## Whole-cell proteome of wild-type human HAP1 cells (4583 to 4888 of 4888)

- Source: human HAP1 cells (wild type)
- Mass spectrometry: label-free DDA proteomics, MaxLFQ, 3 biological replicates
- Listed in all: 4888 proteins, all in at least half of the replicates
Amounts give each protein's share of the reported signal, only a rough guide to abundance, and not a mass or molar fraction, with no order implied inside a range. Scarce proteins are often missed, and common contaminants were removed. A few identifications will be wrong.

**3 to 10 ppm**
Active breakpoint cluster region-related protein (ABR) [Q12979]; Acyl-CoA dehydrogenase family member 10 (ACAD10) [Q6JQN1]; Acyl-coenzyme A thioesterase 8 (ACOT8) [O14734]; Delta-aminolevulinic acid dehydratase (ALAD) [P13716]; Ankyrin repeat domain-containing protein 27 (ANKRD27) [Q96NW4]; Ankyrin repeat and SAM domain-containing protein 1A (ANKS1A) [Q92625]; AP-4 complex subunit epsilon-1 (AP4E1) [Q9UPM8]; Rho GTPase-activating protein 12 (ARHGAP12) [Q8IWW6]; Rho GTPase-activating protein 5 (ARHGAP5) [Q13017]; Rho guanine nucleotide exchange factor 6 (ARHGEF6) [Q15052]; AT-rich interactive domain-containing protein 3A (ARID3A) [Q99856]; ADP-ribosylation factor-like protein 8A (ARL8A) [Q96BM9]; Arf-GAP with SH3 domain, ANK repeat and PH domain-containing protein 3 (ASAP3) [Q8TDY4]; Ankyrin repeat and SOCS box protein 6 (ASB6) [Q9NWX5]; Cyclic AMP-dependent transcription factor ATF-7 (ATF7) [P17544]; Autophagy-related protein 13 (ATG13) [O75143]; Autophagy-related protein 16-1 (ATG16L1) [Q676U5]; Atrophin-1 (ATN1) [P54259]; Calcium-transporting ATPase type 2C member 1 (ATP2C1) [P98194]; Probable phospholipid-transporting ATPase IIA (ATP9A) [O75110]; Lipid droplet-regulating VLDL assembly factor AUP1 (AUP1) [Q9Y679]; Breast cancer anti-estrogen resistance protein 1 (BCAR1) [P56945]; Beclin-1 (BECN1) [Q14457]; BEN domain-containing protein 3 (BEND3) [Q5T5X7]; Baculoviral IAP repeat-containing protein 5 (BIRC5) [O15392].
Biogenesis of lysosome-related organelles complex 1 subunit 6 (BLOC1S6) [Q9UL45]; Bromodomain-containing protein 9 (BRD9) [Q9H8M2]; Mitotic checkpoint serine/threonine-protein kinase BUB1 (BUB1) [O43683]; UPF0669 protein C6orf120 (C6orf120) [Q7Z4R8]; Calmodulin-regulated spectrin-associated protein 3 (CAMSAP3) [Q9P1Y5]; Calpain-5 (CAPN5) [O15484]; Calpain-6 (CAPN6) [Q9Y6Q1]; Chromobox protein homolog 2 (CBX2) [Q14781]; Coiled-coil and C2 domain-containing protein 1B (CC2D1B) [Q5T0F9]; Coiled-coil domain-containing protein 32 (CCDC32) [Q9BV29]; Cyclin-C (CCNC) [P24863]; Cyclin-D1-binding protein 1 (CCNDBP1) [O95273]; Cyclin-L1 (CCNL1) [Q9UK58]; Cell division cycle 7-related protein kinase (CDC7) [O00311]; Cell division cycle-associated protein 2 (CDCA2) [Q69YH5]; Cyclin-dependent kinase 17 (CDK17) [Q00537]; CDK5 regulatory subunit-associated protein 2 (CDK5RAP2) [Q96SN8]; Cadherin EGF LAG seven-pass G-type receptor 1 (CELSR1) [Q9NYQ6]; Cadherin EGF LAG seven-pass G-type receptor 2 (CELSR2) [Q9HCU4]; Centrosome-associated protein CEP250 (CEP250) [Q9BV73]; Centrosomal protein 43 (CEP43) [O95684]; Chromosome transmission fidelity protein 18 homolog (CHTF18) [Q8WVB6]; Cytosolic iron-sulfur assembly component 3 (CIAO3) [Q9H6Q4]; CAP-Gly domain-containing linker protein 2 (CLIP2) [Q9UDT6]; CKLF-like MARVEL transmembrane domain-containing protein 7 (CMTM7) [Q96FZ5].
COMM domain-containing protein 10 (COMMD10) [Q9Y6G5]; Atypical kinase COQ8B, mitochondrial (COQ8B) [Q96D53]; Cytochrome c oxidase assembly protein COX16 homolog, mitochondrial (COX16) [Q9P0S2]; DNA-directed RNA polymerase III subunit RPC9 (CRCP) [O75575]; Alpha-catulin (CTNNAL1) [Q9UBT7]; Cullin-7 (CUL7) [Q14999]; Cytochrome b5 reductase 4 (CYB5R4) [Q7L1T6]; Cytohesin-2 (CYTH2) [Q99418]; Dysbindin domain-containing protein 1 (DBNDD1) [Q9H9R9]; Dephospho-CoA kinase domain-containing protein (DCAKD) [Q8WVC6]; m7GpppN-mRNA hydrolase (DCP2) [Q8IU60]; DDRGK domain-containing protein 1 (DDRGK1) [Q96HY6]; C-myc promoter-binding protein (DENND4A) [Q7Z401]; Disco-interacting protein 2 homolog A (DIP2A) [Q14689]; Divergent protein kinase domain 2A (DIPK2A) [Q8NDZ4]; DmX-like protein 2 (DMXL2) [Q8TDJ6]; DNA replication ATP-dependent helicase/nuclease DNA2 (DNA2) [P51530]; Ribonuclease 3 (DROSHA) [Q9NRR4]; D-aminoacyl-tRNA deacylase 2 (DTD2) [Q96FN9]; Cytoplasmic dynein 2 light intermediate chain 1 (DYNC2LI1) [Q8TCX1]; Evolutionarily conserved signaling intermediate in Toll pathway, mitochondrial (ECSIT) [Q9BQ95]; Erythroid differentiation-related factor 1 (EDRF1) [Q3B7T1]; EH domain-binding protein 1 (EHBP1) [Q8NDI1]; Eukaryotic translation initiation factor 1b (EIF1B) [O60739]; Echinoderm microtubule-associated protein-like 1 (EML1) [O00423].
Band 4.1-like protein 1 (EPB41L1) [Q9H4G0]; DNA excision repair protein ERCC-1 (ERCC1) [P07992]; DNA excision repair protein ERCC-5 (ERCC5) [P28715]; Endoplasmic reticulum-Golgi intermediate compartment protein 2 (ERGIC2) [Q96RQ1]; Steroid hormone receptor ERR1 (ESRRA) [P11474]; Splicing factor ESS-2 homolog (ESS2) [Q96DF8]; Exocyst complex component 6B (EXOC6B) [Q9Y2D4]; Protein FAM118A (FAM118A) [Q9NWS6]; Protein FAM193A (FAM193A) [P78312]; Ferredoxin-2, mitochondrial (FDX2) [Q6P4F2]; Folliculin (FLCN) [Q8NFG4]; Fibronectin type-III domain-containing protein 3A (FNDC3A) [Q9Y2H6]; Fucose-1-phosphate guanylyltransferase (FPGT) [O14772]; GRB2-associated-binding protein 1 (GAB1) [Q13480]; Glutamyl-tRNA(Gln) amidotransferase subunit B, mitochondrial (GATB) [O75879]; Glutamine--fructose-6-phosphate aminotransferase [isomerizing] 2 (GFPT2) [O94808]; Glucocorticoid modulatory element-binding protein 1 (GMEB1) [Q9Y692]; G patch domain-containing protein 1 (GPATCH1) [Q9BRR8]; GrpE protein homolog 2, mitochondrial (GRPEL2) [Q8TAA5]; Glutathione S-transferase Mu 2 (GSTM2) [P28161]; G2 and S phase-expressed protein 1 (GTSE1) [Q9NYZ3]; Translation factor GUF1, mitochondrial (GUF1) [Q8N442]; Intracellular hyaluronan-binding protein 4 (HABP4) [Q5JVS0]; HEAT repeat-containing protein 5A (HEATR5A) [Q86XA9]; Probable E3 ubiquitin-protein ligase HECTD4 (HECTD4) [Q9Y4D8].
HIG1 domain family member 2A, mitochondrial (HIGD2A) [Q9BW72]; Homeobox-containing protein 1 (HMBOX1) [Q6NT76]; Heterogeneous nuclear ribonucleoprotein C-like 3 (HNRNPCL3) [B7ZW38]; BLOC-2 complex member HPS5 (HPS5) [Q9UPZ3]; BLOC-2 complex member HPS6 (HPS6) [Q86YV9]; Checkpoint protein HUS1 (HUS1) [O60921]; Intraflagellar transport protein 46 homolog (IFT46) [Q9NQC8]; Intraflagellar transport protein 70A (IFT70A) [Q86WT1]; Inositol polyphosphate-4-phosphatase type I A (INPP4A) [Q96PE3]; Importin-13 (IPO13) [O94829]; Interferon-stimulated 20 kDa exonuclease-like 2 (ISG20L2) [Q9H9L3]; Intersectin-2 (ITSN2) [Q9NZM3]; Lysine-specific demethylase 4A (KDM4A) [O75164]; Uncharacterized protein KIAA0930 (KIAA0930) [Q6ICG6]; Kinesin-like protein KIF3B (KIF3B) [O15066]; Kinesin-associated protein 3 (KIFAP3) [Q92845]; Protein KTI12 homolog (KTI12) [Q96EK9]; Leucine-rich repeat-containing G-protein coupled receptor 4 (LGR4) [Q9BXB1]; Protein lin-9 homolog (LIN9) [Q5TKA1]; Leucine-rich repeat-containing protein 14 (LRRC14) [Q15048]; MAD2L1-binding protein (MAD2L1BP) [Q15013]; E3 ubiquitin-protein transferase MAEA (MAEA) [Q7L5Y9]; Mucosa-associated lymphoid tissue lymphoma translocation protein 1 (MALT1) [Q9UDY8]; MAP7 domain-containing protein 1 (MAP7D1) [Q3KQU3]; C-Jun-amino-terminal kinase-interacting protein 3 (MAPK8IP3) [Q9UPT6].
Homeobox protein Meis1 (MEIS1) [O00470]; RNA-binding E3 ubiquitin-protein ligase MEX3C (MEX3C) [Q5U5Q3]; Major facilitator superfamily domain-containing protein 10 (MFSD10) [Q14728]; Myelin protein zero-like protein 1 (MPZL1) [O95297]; Metal-response element-binding transcription factor 2 (MTF2) [Q9Y483]; Myotubularin (MTM1) [Q13496]; Myosin light chain kinase, smooth muscle (MYLK) [Q15746]; SOSS complex subunit B1 (NABP2) [Q9BQ15]; Arylamine N-acetyltransferase 1 (NAT1) [P18440]; Neurobeachin (NBEA) [Q8NFP9]; Nuclear receptor coactivator 2 (NCOA2) [Q15596]; Nuclear receptor coactivator 7 (NCOA7) [Q8NI08]; NHS-like protein 3 (NHSL3) [Q9P206]; RNA-binding protein Nova-1 (NOVA1) [P51513]; GATOR1 complex protein NPRL3 (NPRL3) [Q12980]; Nuclear receptor-binding protein 2 (NRBP2) [Q9NSY0]; Protein FAN (NSMAF) [Q92636]; 5'-nucleotidase domain-containing protein 3 (NT5DC3) [Q86UY8]; Oxysterol-binding protein-related protein 3 (OSBPL3) [Q9H4L5]; OTU domain-containing protein 7B (OTUD7B) [Q6GQQ9]; Endoplasmic reticulum protein SC65 (P3H4) [Q92791]; Transmembrane prolyl 4-hydroxylase (P4HTM) [Q9NXG6]; Phosphofurin acidic cluster sorting protein 2 (PACS2) [Q86VP3]; Paralemmin-3 (PALM3) [A6NDB9]; Pannexin-1 (PANX1) [Q96RD7].
Protein mono-ADP-ribosyltransferase PARP14 (PARP14) [Q460N5]; Probable proline--tRNA ligase, mitochondrial (PARS2) [Q7L3T8]; PAX-interacting protein 1 (PAXIP1) [Q6ZW49]; Poly(rC)-binding protein 4 (PCBP4) [P57723]; Propionyl-CoA carboxylase beta chain, mitochondrial (PCCB) [P05166]; Programmed cell death protein 7 (PDCD7) [Q8N8D1]; 3-phosphoinositide-dependent protein kinase 1 (PDPK1) [O15530]; 6-phosphofructo-2-kinase/fructose-2,6-bisphosphatase 3 (PFKFB3) [Q16875]; GPI-anchor transamidase (PIGK) [Q92643]; GPI-anchor transamidase component PIGS (PIGS) [Q96S52]; Homeobox protein PKNOX1 (PKNOX1) [P55347]; Phospholipase A and acyltransferase 3 (PLAAT3) [P53816]; 1-phosphatidylinositol 4,5-bisphosphate phosphodiesterase delta-1 (PLCD1) [P51178]; Polyamine-modulated factor 1 (PMF1) [Q6P1K2]; DNA polymerase subunit gamma-2 (POLG2) [Q9UHN1]; DNA-directed RNA polymerase III subunit RPC8 (POLR3H) [Q9Y535]; Nuclear envelope pore membrane protein POM 121 (POM121) [Q96HA1]; Inositol hexakisphosphate and diphosphoinositol-pentakisphosphate kinase 1 (PPIP5K1) [Q6PFW1]; E3 ubiquitin-protein ligase PPP1R11 (PPP1R11) [O60927]; Protein phosphatase 1 regulatory subunit 12B (PPP1R12B) [O60237]; Protein phosphatase 1 regulatory subunit 1A (PPP1R1A) [Q13522]; Protein phosphatase 1 regulatory subunit 21 (PPP1R21) [Q6ZMI0]; Lysosomal thioesterase PPT2 (PPT2) [Q9UMR5]; Endothelial protein C receptor (PROCR) [Q9UNN8]; Pre-mRNA-splicing factor 18 (PRPF18) [Q99633].
Proline-rich protein 3 (PRR3) [P79522]; Proline-rich protein 36 (PRR36) [Q9H6K5]; Protein prenyltransferase alpha subunit repeat-containing protein 1 (PTAR1) [Q7Z6K3]; Phosphatidylserine synthase 1 (PTDSS1) [P48651]; Receptor-type tyrosine-protein phosphatase kappa (PTPRK) [Q15262]; Rab-like protein 3 (RABL3) [Q5HYI8]; DNA repair protein RAD51 homolog 3 (RAD51C) [O43502]; Ras GTPase-activating protein 1 (RASA1) [P20936]; Ras GTPase-activating protein nGAP (RASAL2) [Q9UJF2]; Putative RNA-binding protein 15B (RBM15B) [Q8NDT2]; Probable RNA-binding protein 19 (RBM19) [Q9Y4C8]; Rabenosyn-5 (RBSN) [Q9H1K0]; RCC1 domain-containing protein 1 (RCCD1) [A6NED2]; Retinol dehydrogenase 13 (RDH13) [Q8NBN7]; Receptor expression-enhancing protein 6 (REEP6) [Q96HR9]; Reticulophagy regulator 3 (RETREG3) [Q86VR2]; All-trans-retinol 13,14-reductase (RETSAT) [Q6NUM9]; E3 ubiquitin-protein ligase RNF138 (RNF138) [Q8WVD3]; E3 ubiquitin-protein ligase RNF169 (RNF169) [Q8NCN4]; mRNA-capping enzyme (RNGTT) [O60942]; Retinoic acid receptor RXR-beta (RXRB) [P28702]; Thialysine N-epsilon-acetyltransferase (SAT2) [Q96F10]; Myotubularin-related protein 5 (SBF1) [O95248]; Secernin-2 (SCRN2) [Q96FV2]; Histone-lysine N-methyltransferase SETMAR (SETMAR) [Q53H47].
SAGA-associated factor 29 (SGF29) [Q96ES7]; SH3 domain-binding protein 1 (SH3BP1) [Q9Y3L3]; Peroxisomal membrane protein PMP34 (SLC25A17) [O43808]; Pre-mRNA-splicing factor SLU7 (SLU7) [O95391]; SWI/SNF-related matrix-associated actin-dependent regulator of chromatin subfamily A member 2 (SMARCA2) [P51531]; Nonsense-mediated mRNA decay factor SMG5 (SMG5) [Q9UPR3]; Sorting nexin-30 (SNX30) [Q5VWJ9]; Transcription factor SOX-21 (SOX21) [Q9Y651]; Protein Spindly (SPDL1) [Q96EA4]; Squalene monooxygenase (SQLE) [Q14534]; Translocon-associated protein subunit gamma (SSR3) [Q9UNL2]; Cohesin subunit SA-1 (STAG1) [Q8WVM7]; StAR-related lipid transfer protein 7, mitochondrial (STARD7) [Q9NQZ5]; Serine/threonine-protein kinase 38 (STK38) [Q15208]; Syntaxin-16 (STX16) [O14662]; Syntaxin-6 (STX6) [O43752]; Transport and Golgi organization protein 6 homolog (TANGO6) [Q9C0B7]; Tudor domain-containing protein 3 (TDRD3) [Q9H7E2]; Telomeric repeat-binding factor 2 (TERF2) [Q15554]; Dimethyladenosine transferase 1, mitochondrial (TFB1M) [Q8WVM0]; Transforming growth factor beta-1-induced transcript 1 protein (TGFB1I1) [O43294]; Trimethylguanosine synthase (TGS1) [Q96RS0]; Tumor necrosis factor receptor superfamily member 10B (TNFRSF10B) [O14763]; Trinucleotide repeat-containing gene 6B protein (TNRC6B) [Q9UPQ9]; Torsin-2A (TOR2A) [Q5JU69].
EKC/KEOPS complex subunit TPRKB (TPRKB) [Q9Y3C4]; Trafficking protein particle complex subunit 10 (TRAPPC10) [P48553]; Tripartite motif-containing protein 5 (TRIM5) [Q9C035]; tRNA-splicing endonuclease subunit Sen34 (TSEN34) [Q9BSV6]; Tubulin--tyrosine ligase (TTL) [Q8NG68]; Tubulin epsilon chain (TUBE1) [Q9UJT0]; Gamma-tubulin complex component 5 (TUBGCP5) [Q96RT8]; Speckle targeted PIP5K1A-regulated poly(A) polymerase (TUT1) [Q9H6E5]; Terminal uridylyltransferase 4 (TUT4) [Q5TAX3]; Peroxisomal leader peptide-processing protease (TYSND1) [Q2T9J0]; Ubiquitin-conjugating enzyme E2 Q2 (UBE2Q2) [Q8WVN8]; Uracil phosphoribosyltransferase homolog (UPRT) [Q96BW1]; Ubiquitin carboxyl-terminal hydrolase 32 (USP32) [Q8NFA0]; Ubiquitin carboxyl-terminal hydrolase 40 (USP40) [Q9NVE5]; Small subunit processome component 20 homolog (UTP20) [O75691]; Vam6/Vps39-like protein (VPS39) [Q96JC1]; Vacuolar protein sorting-associated protein 8 homolog (VPS8) [Q8N3P4]; von Willebrand factor A domain-containing protein 8 (VWA8) [A3KMH1]; GATOR2 complex protein WDR59 (WDR59) [Q6PJI9]; WD repeat, SAM and U-box domain-containing protein 1 (WDSUB1) [Q8N9V3]; Wee1-like protein kinase (WEE1) [P30291]; Serine/threonine-protein kinase WNK3 (WNK3) [Q9BYP7]; Protein WWC2 (WWC2) [Q6AWC2]; DNA repair protein complementing XP-C cells (XPC) [Q01831]; Zinc finger E-box-binding homeobox 1 (ZEB1) [P37275].
Zinc finger FYVE domain-containing protein 16 (ZFYVE16) [Q7Z3T8]; Zinc fingers and homeoboxes protein 1 (ZHX1) [Q9UKY1]; Zinc finger MIZ domain-containing protein 1 (ZMIZ1) [Q9ULJ6]; Outer kinetochore KNL1 complex subunit ZWINT (ZWINT) [O95229].

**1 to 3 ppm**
4-aminobutyrate aminotransferase, mitochondrial (ABAT) [P80404]; Malonate--CoA ligase ACSF3, mitochondrial (ACSF3) [Q4G176]; Aftiphilin (AFTPH) [Q6ULP2]; 1-acyl-sn-glycerol-3-phosphate acyltransferase alpha (AGPAT1) [Q99943]; Alsin (ALS2) [Q96Q42]; AP-5 complex subunit beta-1 (AP5B1) [Q2VPB7]; Brefeldin A-inhibited guanine nucleotide-exchange protein 3 (ARFGEF3) [Q5TH69]; Atlastin-1 (ATL1) [Q8WXF7]; CDK2-associated and cullin domain-containing protein 1 (CACUL1) [Q86Y37]; Centrosomal protein of 78 kDa (CEP78) [Q5JTW2]; Death domain-containing protein CRADD (CRADD) [P78560]; Peroxisomal carnitine O-octanoyltransferase (CROT) [Q9UKG9]; CBP80/20-dependent translation initiation factor (CTIF) [O43310]; Phospholipase DDHD1 (DDHD1) [Q8NEL9]; Protein DOP1A (DOP1A) [Q5JWR5]; Protein EFR3 homolog A (EFR3A) [Q14156]; Elongator complex protein 4 (ELP4) [Q96EB1]; ARF GTPase-activating protein GIT2 (GIT2) [Q14161]; GEM-interacting protein (GMIP) [Q9P107]; Serine/threonine-protein kinase haspin (HASPIN) [Q8TF76]; Protein Hook homolog 2 (HOOK2) [Q96ED9]; Hydroxylysine kinase (HYKK) [A2RU49]; Tyrosine-protein kinase Lyn (LYN) [P07948]; Target of rapamycin complex 2 subunit MAPKAP1 (MAPKAP1) [Q9BPZ7]; Max-binding protein MNT (MNT) [Q99583].
Myocardin-related transcription factor A (MRTFA) [Q969V6]; Phosphatidylinositol-3,5-bisphosphate 3-phosphatase MTMR3 (MTMR3) [Q13615]; Methionine synthase reductase (MTRR) [Q9UBK8]; NLR family member X1 (NLRX1) [Q86UT6]; Prolyl 3-hydroxylase 3 (P3H3) [Q8IVL6]; Peroxisomal ATPase PEX6 (PEX6) [Q13608]; R3H and coiled-coil domain-containing protein 1 (R3HCC1) [Q9Y3T6]; Roquin-1 (RC3H1) [Q5TC82]; Rhophilin-2 (RHPN2) [Q8IUC4]; Rotatin (RTTN) [Q86VV8]; Protein-associating with the carboxyl-terminal domain of ezrin (SCYL3) [Q8IZE3]; Vesicle-trafficking protein SEC22a (SEC22A) [Q96IW7]; Sentrin-specific protease 8 (SENP8) [Q96LD8]; SEC14 domain and spectrin repeat-containing protein 1 (SESTD1) [Q86VW0]; Solute carrier family 35 member F2 (SLC35F2) [Q8IXU6]; Guanine nucleotide exchange protein SMCR8 (SMCR8) [Q8TEV9]; Spatacsin (SPG11) [Q96JI7]; SS18-like protein 2 (SS18L2) [Q9UHA2]; TBC1 domain family member 25 (TBC1D25) [Q3MII6]; Tubulin polymerization-promoting protein (TPPP) [O94811]; Tumor necrosis factor receptor type 1-associated DEATH domain protein (TRADD) [Q15628]; Trafficking protein particle complex subunit 6B (TRAPPC6B) [Q86SZ2]; Triple functional domain protein (TRIO) [O75962].

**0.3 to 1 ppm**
NEDD4 family-interacting protein 1 (NDFIP1) [Q9BT67]; Rap guanine nucleotide exchange factor 2 (RAPGEF2) [Q9Y4G8]; Histone-lysine N-methyltransferase SETD1B (SETD1B) [Q9UPS6]; Tumor necrosis factor alpha-induced protein 2 (TNFAIP2) [Q03169].